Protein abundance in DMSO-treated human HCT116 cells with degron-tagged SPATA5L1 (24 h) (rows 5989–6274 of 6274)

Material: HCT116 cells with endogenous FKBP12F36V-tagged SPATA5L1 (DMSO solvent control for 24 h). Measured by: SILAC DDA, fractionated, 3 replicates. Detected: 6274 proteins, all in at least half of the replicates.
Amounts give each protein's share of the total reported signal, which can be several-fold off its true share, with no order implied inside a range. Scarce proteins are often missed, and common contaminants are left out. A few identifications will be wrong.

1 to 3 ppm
N(4)-(beta-N-acetylglucosaminyl)-L-asparaginase (AGA); AFG2-interacting ribosome maturation factor (AIRIM); Alpha-ketoglutarate-dependent dioxygenase alkB homolog 3 (ALKBH3); Alpha-ketoglutarate-dependent dioxygenase alkB homolog 7, mitochondrial (ALKBH7); Alkaline phosphatase, germ cell type (ALPG); Angiomotin-like protein 2 (AMOTL2); Protein angel homolog 2 (ANGEL2); Ankyrin repeat domain-containing protein 10 (ANKRD10); Anoctamin-10 (ANO10); AP-4 complex subunit mu-1 (AP4M1); AP-5 complex subunit beta-1 (AP5B1); Amphiregulin (AREG); Rho GTPase-activating protein 39 (ARHGAP39); Arf-GAP with SH3 domain, ANK repeat and PH domain-containing protein 3 (ASAP3); Autophagy-related protein 13 (ATG13); Phospholipid-transporting ATPase IH (ATP11A); Polyamine-transporting ATPase 13A2 (ATP13A2); N-acetyllactosaminide beta-1,3-N-acetylglucosaminyltransferase 2 (B3GNT2); BRD4-interacting chromatin-remodeling complex-associated protein (BICRA); Golgin-45 (BLZF1); Serine/threonine-protein kinase B-raf (BRAF); B box and SPRY domain-containing protein (BSPRY); Mitotic checkpoint serine/threonine-protein kinase BUB1 (BUB1); Uncharacterized protein C11orf52 (C11orf52); Caspase recruitment domain-containing protein 10 (CARD10); M-phase inducer phosphatase 2 (CDC25B); Cell division cycle 7-related protein kinase (CDC7); Cyclin-dependent kinase 17 (CDK17).
Centromere protein Q (CENPQ); Centrosomal protein 20 (CEP20); Cilia- and flagella-associated protein 97 (CFAP97); Claspin (CLSPN); Cap-specific mRNA (nucleoside-2'-O-)-methyltransferase 2 (CMTR2); Collagen alpha-2(I) chain (COL1A2); Catechol O-methyltransferase domain-containing protein 1 (COMTD1); Copine-8 (CPNE8); Di-N-acetylchitobiase (CTBS); Pro-cathepsin H (CTSH); Sphingolipid delta(4)-desaturase DES1 (DEGS1); Desumoylating isopeptidase 1 (DESI1); Dual specificity protein phosphatase 6 (DUSP6); Protein ecdysoneless homolog (ECD); Protein-lysine N-methyltransferase EEF2KMT (EEF2KMT/FAM86B1/FAM86B2); Eukaryotic translation initiation factor 2-alpha kinase 3 (EIF2AK3); Very long chain fatty acid elongase 5 (ELOVL5); Very long chain fatty acid elongase 7 (ELOVL7); Beta-enolase (ENO3); ERO1-like protein beta (ERO1B); ETS translocation variant 3 (ETV3); Exocyst complex component 6 (EXOC6); Protein FAM117A (FAM117A); Fanconi anemia group A protein (FANCA); FERM, ARHGEF and pleckstrin domain-containing protein 2 (FARP2); F-box/LRR-repeat protein 15 (FBXL15); Formin-like protein 2 (FMNL2); Polypeptide N-acetylgalactosaminyltransferase 12 (GALNT12).
G kinase-anchoring protein 1 (GKAP1); Glucoside xylosyltransferase 1 (GXYLT1); Homocysteine-responsive endoplasmic reticulum-resident ubiquitin-like domain member 2 protein (HERPUD2); Basement membrane-specific heparan sulfate proteoglycan core protein (HSPG2); Gamma-interferon-inducible lysosomal thiol reductase (IFI30); Intraflagellar transport protein 56 (IFT56); Immunoglobulin superfamily member 3 (IGSF3); Inositol monophosphatase 2 (IMPA2); Inositol polyphosphate 4-phosphatase type II (INPP4B); Type II inositol 1,4,5-trisphosphate 5-phosphatase (INPP5B); IQ domain-containing protein E (IQCE); Insulin receptor substrate 2 (IRS2); Influenza virus NS1A-binding protein (IVNS1ABP); Lysine-specific demethylase 5A (KDM5A); Killer cell lectin-like receptor subfamily G member 2 (KLRG2); Outer kinetochore KNL1 complex subunit KNL1 (KNL1); KxDL motif-containing protein 1 (KXD1); LIM domain kinase 1 (LIMK1); LIM domain only protein 7 (LMO7); Volume-regulated anion channel subunit LRRC8B (LRRC8B); LysM and putative peptidoglycan-binding domain-containing protein 3 (LYSMD3); N6-Methyl-AMP deaminase (MAPDA); Protein MCM10 homolog (MCM10); Midkine (MDK); E3 ubiquitin-protein ligase Mdm2 (MDM2); Mediator of RNA polymerase II transcription subunit 17 (MED17); RNA-binding E3 ubiquitin-protein ligase MEX3C (MEX3C); Alpha-1,6-mannosyl-glycoprotein 2-beta-N-acetylglucosaminyltransferase (MGAT2).
E3 ubiquitin-protein ligase makorin-3 (MKRN3); MRG/MORF4L-binding protein (MRGBP); Maestro heat-like repeat-containing protein family member 6 (MROH6); Methylenetetrahydrofolate reductase (NADPH) (MTHFR); Phosphatidylinositol-3,5-bisphosphate 3-phosphatase MTMR2 (MTMR2); Methionine synthase (MTR); Peptide chain release factor 1, mitochondrial (MTRF1); Adenine DNA glycosylase (MUTYH); Myc proto-oncogene protein (MYC); Deubiquitinase MYSM1 (MYSM1); NADH dehydrogenase [ubiquinone] 1 beta subcomplex subunit 2, mitochondrial (NDUFB2); Neogenin (NEO1); Nuclear factor 1 A-type (NFIA); N-myc-interactor (NMI); GATOR1 complex protein NPRL3 (NPRL3); Protein N-terminal asparagine amidohydrolase (NTAN1); Iron-sulfur cluster transfer protein NUBPL (NUBPL); 8-oxo-dGDP phosphatase NUDT18 (NUDT18); Protein Mis18-beta (OIP5); 5-oxoprolinase (OPLAH); Oxysterol-binding protein-related protein 2 (OSBPL2); Oxidoreductase NAD-binding domain-containing protein 1 (OXNAD1); Endoplasmic reticulum protein SC65 (P3H4); Proteasomal ATPase-associated factor 1 (PAAF1); PAN2-PAN3 deadenylation complex catalytic subunit PAN2 (PAN2); Peroxisomal membrane protein PEX16 (PEX16); Polyhomeotic-like protein 1 (PHC1); PHD finger protein 1 (PHF1).
Plasminogen receptor (KT) (PLGRKT); Polyisoprenoid diphosphate/phosphate phosphohydrolase PLPP6 (PLPP6); Phosphomannomutase 1 (PMM1); Probable thioesterase PNKD (PNKD); Paraneoplastic antigen Ma1 (PNMA1); 5'-AMP-activated protein kinase subunit beta-2 (PRKAB2); Protein arginine N-methyltransferase 9 (PRMT9); Tyrosine-protein phosphatase non-receptor type 18 (PTPN18); Ras-related protein Rab-7L1 (RAB29); Rap1 GTPase-activating protein 2 (RAP1GAP2); Rap guanine nucleotide exchange factor 5 (RAPGEF5); Ras association domain-containing protein 5 (RASSF5); Putative RNA-binding protein 15B (RBM15B); Probable RNA-binding protein 18 (RBM18); Regulatory factor X-associated protein (RFXAP); Ribonuclease H1 (RNASEH1); 2-5A-dependent ribonuclease (RNASEL); E3 ubiquitin-protein ligase RNF185 (RNF185); Ras-responsive element-binding protein 1 (RREB1); Retinoic acid receptor RXR-beta (RXRB); Epimerase family protein SDR39U1 (SDR39U1); Histone-lysine N-methyltransferase SETMAR (SETMAR); Serine/threonine-protein kinase SIK3 (SIK3); Neutral amino acid transporter 9 (SLC38A9); Zinc transporter SLC39A7 (SLC39A7); Nonsense-mediated mRNA decay factor SMG5 (SMG5); U11/U12 small nuclear ribonucleoprotein 48 kDa protein (SNRNP48); Sorting nexin-24 (SNX24).
Spermatogenesis-associated protein 33 (SPATA33); Serine/threonine-protein kinase STK11 (STK11); Histone-lysine N-methyltransferase SUV39H2 (SUV39H2); Nesprin-4 (SYNE4); Synaptotagmin-like protein 2 (SYTL2); TGF-beta-activated kinase 1 and MAP3K7-binding protein 3 (TAB3); Transcriptional adapter 2-beta (TADA2B); TAF5-like RNA polymerase II p300/CBP-associated factor-associated factor 65 kDa subunit 5L (TAF5L); Deoxyribonuclease TATDN3 (TATDN3); TBC1 domain family member 13 (TBC1D13); TBC1 domain family member 20 (TBC1D20); U6 snRNA (guanine-N(2))-methyltransferase THUMPD2 (THUMPD2); Metalloproteinase inhibitor 1 (TIMP1); TLC domain-containing protein 1 (TLCD1); Serine/threonine-protein kinase tousled-like 1 (TLK1); Protein Tob1 (TOB1); DNA topoisomerase 2-binding protein 1 (TOPBP1); Trafficking protein particle complex subunit 13 (TRAPPC13); TSC22 domain family protein 1 (TSC22D1); 18S rRNA aminocarboxypropyltransferase (TSR3); Tetratricopeptide repeat protein 13 (TTC13); Alpha-tocopherol transfer protein-like (TTPAL); Ubiquitin-associated and SH3 domain-containing protein B (UBASH3B); Ubiquitin domain-containing protein 2 (UBTD2); UBX domain-containing protein 2B (UBXN2B); Upstream stimulatory factor 2 (USF2); von Willebrand factor A domain-containing protein 5A (VWA5A); WD repeat domain phosphoinositide-interacting protein 3 (WDR45B).
Solute carrier family 53 member 1 (XPR1); Protein YAE1 homolog (YAE1); Zinc finger MYND domain-containing protein 11 (ZMYND11); Zinc finger protein 440 (ZNF440); E3 ubiquitin-protein ligase ZNRF2 (ZNRF2).

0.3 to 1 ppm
Adenylosuccinate synthetase isozyme 1 (ADSS1); Microtubule organization protein AKNA (AKNA); Ankyrin repeat and IBR domain-containing protein 1 (ANKIB1); AP-1 complex-associated regulatory protein (AP1AR); Rho GTPase-activating protein 11A (ARHGAP11A/ARHGAP11B); Ankyrin repeat and SOCS box protein 3 (ASB3); Ataxin-1-like (ATXN1L); Basic helix-loop-helix ARNT-like protein 1 (BMAL1); UPF0415 protein C7orf25 (C7orf25); Calcyphosin (CAPS); M-phase inducer phosphatase 3 (CDC25C).
Cerebellar degeneration-related protein 2 (CDR2); Centromere protein S (CENPS); Centrosomal protein of 83 kDa (CEP83); Calsyntenin-1 (CLSTN1); Beta-catenin-interacting protein 1 (CTNNBIP1); CUE domain-containing protein 1 (CUEDC1); Pre-mRNA-splicing factor CWC25 homolog (CWC25); GATOR1 complex protein DEPDC5 (DEPDC5); GTP-binding protein Di-Ras1 (DIRAS1); DnaJ homolog subfamily C member 15 (DNAJC15); EVI5-like protein (EVI5L).
Fatty-acid amide hydrolase 1 (FAAH); Fanconi anemia group E protein (FANCE); Fanconi anemia group G protein (FANCG); Fibroblast growth factor-binding protein 1 (FGFBP1); FIGNL1-interacting regulator of recombination and mitosis (FIRRM); Gamma-glutamylaminecyclotransferase (GGACT); Golgi pH regulator B (GPR89B/GPR89A); GTP-binding protein 8 (GTPBP8); Histone H2B type 1-K (H2BC12); Histone deacetylase 3 (HDAC3); Insulin receptor (INSR).
Iroquois-class homeodomain protein IRX-4 (IRX4); BTB/POZ domain-containing protein KCTD3 (KCTD3); Dyslexia-associated protein KIAA0319-like protein (KIAA0319L); Kinesin-like protein KIF18A (KIF18A); Kin of IRRE-like protein 1 (KIRREL1); Kelch-like protein 21 (KLHL21); Kallikrein-10 (KLK10); La-related protein 6 (LARP6); LIM domain-containing protein 2 (LIMD2); Protein lin-37 homolog (LIN37); Limb region 1 protein homolog (LMBR1/LMBR1L).
Microtubule-associated serine/threonine-protein kinase 2 (MAST2); Nucleotidyltransferase MB21D2 (MB21D2); Ribosome assembly protein METTL17, mitochondrial (METTL17); Probable ubiquitin carboxyl-terminal hydrolase MINDY-4 (MINDY4); Matrix metalloproteinase-15 (MMP15); MAGUK p55 subfamily member 2 (MPP2); MORF4 family associated protein 1 like 2 (MRFAP1L2); Myocardin-related transcription factor A (MRTFA); Myogenesis-regulating glycosidase (MYORG); NEDD4 family-interacting protein 1 (NDFIP1); Serine/threonine-protein kinase Nek1 (NEK1).
ORC ubiquitin ligase 1 (OBI1); Outer dense fiber protein 2 (ODF2); PAX-interacting protein 1 (PAXIP1); cGMP-specific 3',5'-cyclic phosphodiesterase (PDE5A); All trans-polyprenyl-diphosphate synthase PDSS1 (PDSS1); Phosphoglycerate kinase 2 (PGK2); Homeobox protein PKNOX1 (PKNOX1); Urokinase-type plasminogen activator (PLAU); Proline-rich protein 36 (PRR36); Rab11 family-interacting protein 2 (RAB11FIP2); Ras-related protein Rab-22A (RAB22A).
Rab-3A-interacting protein (RAB3IP); DNA repair and recombination protein RAD54B (RAD54B); Ras-specific guanine nucleotide-releasing factor RalGPS2 (RALGPS2); Rap1 GTPase-activating protein 1 (RAP1GAP); DNA endonuclease RBBP8 (RBBP8); Reticulocalbin-3 (RCN3); RE1-silencing transcription factor (REST); Required for excision 1-B domain-containing protein (REX1BD); Ral guanine nucleotide dissociation stimulator-like 2 (RGL2); RAB6A-GEF complex partner protein 2 (RGP1); RecQ-mediated genome instability protein 1 (RMI1).
E3 ubiquitin-protein ligase RNF187 (RNF187); Runt-related transcription factor (RUNX2); Sodium channel modifier 1 (SCNM1); Serologically defined colon cancer antigen 8 (SDCCAG8); Selenoprotein H (SELENOH); Sulfate transporter (SLC26A2); Cationic amino acid transporter 2 (SLC7A2); Nonsense-mediated mRNA decay factor SMG7 (SMG7); Spectrin beta chain, non-erythrocytic 5 (SPTBN5); SLIT-ROBO Rho GTPase-activating protein 3 (SRGAP3); SS18-like protein 2 (SS18L2).
StAR-related lipid transfer protein 5 (STARD5); Striatin-interacting protein 2 (STRIP2); Synaptotagmin-1 (SYT1); Transcription initiation factor TFIID subunit 9B (TAF9B); Transmembrane anterior posterior transformation protein 1 homolog (TAPT1); Transmembrane protein 120A (TMEM120A); TOX high mobility group box family member 2 (TOX2); Tumor protein p73 (TP73); Tubulin polyglutamylase complex subunit 1 (TPGS1); Three-prime repair exonuclease 1 (TREX1); E3 ubiquitin-protein ligase TRIM37 (TRIM37).
Hamartin (TSC1); Dual specificity protein kinase TTK (TTK); Tumor suppressor candidate 2 (TUSC2); Vacuole membrane protein 1 (VMP1); WD repeat-containing protein 13 (WDR13); Zinc finger protein 443 (ZNF443/ZNF442/ZNF799); Zinc finger protein 581 (ZNF581); Zinc finger protein 639 (ZNF639); Protein zwilch homolog (ZWILCH).

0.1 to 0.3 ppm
Melanoma-associated antigen 3 (MAGEA3); GPI-anchor transamidase component PIGU (PIGU); Tubulointerstitial nephritis antigen-like (TINAGL1); Protein mono-ADP-ribosyltransferase TIPARP (TIPARP); von Willebrand factor A domain-containing protein 5B2 (VWA5B2).